## LOC495429 (LOC495429 protein), Xenopus laevis [Q5U4U8]

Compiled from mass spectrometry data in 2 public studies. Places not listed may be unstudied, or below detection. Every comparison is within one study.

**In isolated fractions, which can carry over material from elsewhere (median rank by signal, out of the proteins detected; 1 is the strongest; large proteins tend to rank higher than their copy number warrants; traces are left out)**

- egg extract, chromatin  no. 230 of 1100 (2 studies, 200 to 260)

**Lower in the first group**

- UV-C irradiated DNA vs untreated DNA [sperm chromatin re-isolated from Xenopus laevis egg extract]: 2.2-fold (n=4)
- UV-C (2000 J/m2) treated vs untreated sperm chromatin, both in mock-depleted extract [chromatin-bound proteins from sperm chromatin incubated in Xenopus laevis egg extract]: 1.8-fold (n=4)

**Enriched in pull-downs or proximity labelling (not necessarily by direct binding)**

- SCAI-N antibody pull-down vs control IgG [antibody pull-downs from Xenopus laevis egg extract]: 5-fold (n=4)